# Tebufenpyrad versus solvent control in the culture medium of human HepaRG cells after 8 hours

Differentiated HepaRG cells are a human liver cell line that takes on many hepatocyte functions, including making and secreting plasma proteins. Tebufenpyrad is a pesticide that blocks complex I of the mitochondrial respiratory chain and so cuts the cells' supply of ATP from respiration. Here the proteins released into the culture medium were compared between cells exposed to 10 µM tebufenpyrad in 1% DMSO for 8 hours and cells given 1% DMSO alone.

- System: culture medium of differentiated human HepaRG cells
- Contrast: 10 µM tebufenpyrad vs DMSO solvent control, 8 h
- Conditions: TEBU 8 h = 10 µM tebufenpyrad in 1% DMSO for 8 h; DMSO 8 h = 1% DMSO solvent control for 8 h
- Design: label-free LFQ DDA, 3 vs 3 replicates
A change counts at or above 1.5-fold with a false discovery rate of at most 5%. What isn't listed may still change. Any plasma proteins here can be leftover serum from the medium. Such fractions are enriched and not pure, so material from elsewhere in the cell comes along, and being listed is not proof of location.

Of 644 proteins tested, 6 were higher and 50 lower in “TEBU 8 h” than in “DMSO 8 h”.

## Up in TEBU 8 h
GDF15 (Growth/differentiation factor 15): 8-fold, 3/3 agree; ERH (Enhancer of rudimentary homolog): 3.3-fold, 3/3 agree; PTMA (Prothymosin alpha): 3.2-fold, 3/3 agree; GLOD4 (Glyoxalase domain-containing protein 4): 3.1-fold, 3/3 agree; PROCR (Endothelial protein C receptor): 1.9-fold, 3/3 agree; LEAP2 (Liver-expressed antimicrobial peptide 2): 1.5-fold, 3/3 agree.

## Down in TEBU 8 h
PROS1 (Vitamin K-dependent protein S): 13-fold, 3/3 agree; CHI3L1 (Chitinase-3-like protein 1): 8.9-fold, 3/3 agree; SPINK1 (Serine protease inhibitor Kazal-type 1): 7.9-fold, 3/3 agree; LRG1 (Leucine-rich alpha-2-glycoprotein): 7.7-fold, 3/3 agree; CP (Ceruloplasmin): 5-fold, 3/3 agree; SERPINA5 (Plasma serine protease inhibitor): 4.8-fold, 3/3 agree; LBP (Lipopolysaccharide-binding protein): 4.4-fold, 3/3 agree; C4A (Complement C4-A): 3.7-fold, 3/3 agree; TIMP1 (Metalloproteinase inhibitor 1): 3.7-fold, 3/3 agree; EFEMP1 (EGF-containing fibulin-like extracellular matrix protein 1): 3.7-fold, 3/3 agree; SERPINA3 (Alpha-1-antichymotrypsin): 3.6-fold, 3/3 agree; PRSS23 (Serine protease 23): 3.4-fold, 3/3 agree; SAA4 (Serum amyloid A-4 protein): 3.3-fold, 3/3 agree; FSTL1 (Follistatin-related protein 1): 3.3-fold, 3/3 agree; BTD (Biotinidase): 3.3-fold, 3/3 agree; IGFBP2 (Insulin-like growth factor-binding protein 2): 3.3-fold, 3/3 agree; SERPINA4 (Kallistatin): 3.2-fold, 3/3 agree; APOE (Apolipoprotein E): 3.1-fold, 3/3 agree; FN1 (Fibronectin): 3.1-fold, 3/3 agree; TIMP2 (Metalloproteinase inhibitor 2): 2.9-fold, 3/3 agree; F13B (Coagulation factor XIII B chain): 2.8-fold, 3/3 agree; RARRES2 (Retinoic acid receptor responder protein 2): 2.8-fold, 3/3 agree; SAA1 (Serum amyloid A-1 protein): 2.7-fold, 3/3 agree; C3 (Complement C3): 2.6-fold, 3/3 agree; C4BPA (C4b-binding protein alpha chain): 2.6-fold, 3/3 agree; IL1RL1 (Interleukin-1 receptor-like 1): 2.6-fold, 3/3 agree; SERPING1 (Plasma protease C1 inhibitor): 2.3-fold, 3/3 agree; SLPI (Antileukoproteinase): 2.3-fold, 3/3 agree; F12 (Coagulation factor XII): 2.3-fold, 3/3 agree; C1R (Complement C1r subcomponent): 2.3-fold, 3/3 agree.
CFI (Complement factor I): 2.3-fold, 3/3 agree; TFPI (Tissue factor pathway inhibitor): 2.2-fold, 3/3 agree; C1S (Complement C1s subcomponent): 2.2-fold, 3/3 agree; CFH (Complement factor H): 2.1-fold, 3/3 agree; C4B (Complement C4-B): 2.1-fold, 3/3 agree; CPB2 (Carboxypeptidase B2): 2.1-fold, 3/3 agree; IGFBP4 (Insulin-like growth factor-binding protein 4): 2-fold, 3/3 agree; LGALS3BP (Galectin-3-binding protein): 2-fold, 3/3 agree; ORM1 (Alpha-1-acid glycoprotein 1): 2-fold, 3/3 agree; CPN2 (Carboxypeptidase N subunit 2): 2-fold, 3/3 agree; ORM2 (Alpha-1-acid glycoprotein 2): 1.9-fold, 3/3 agree; SAA2 (Serum amyloid A-2 protein): 1.9-fold, 3/3 agree; CLU (Clusterin): 1.9-fold, 3/3 agree; B2M (Beta-2-microglobulin): 1.8-fold, 3/3 agree; AGT (Angiotensinogen): 1.8-fold, 3/3 agree; CST3 (Cystatin-C): 1.8-fold, 3/3 agree; CFB (Complement factor B): 1.8-fold, 3/3 agree; AZGP1 (Zinc-alpha-2-glycoprotein): 1.8-fold, 3/3 agree; AGRN (Agrin): 1.7-fold, 3/3 agree; CTSD (Cathepsin D): 1.6-fold, 3/3 agree.

GDF15, a hormone that cells release under mitochondrial stress, is the most raised protein. Many liver-made plasma proteins are lower with the pesticide, including complement components, serpins, ceruloplasmin, protein S, LBP and APOE. These proteins build up in the medium over time, so the pattern is consistent with slower secretion. Levels are measured relative to all protein in the medium, so a general drop in secretion shows up as lower values for secreted proteins.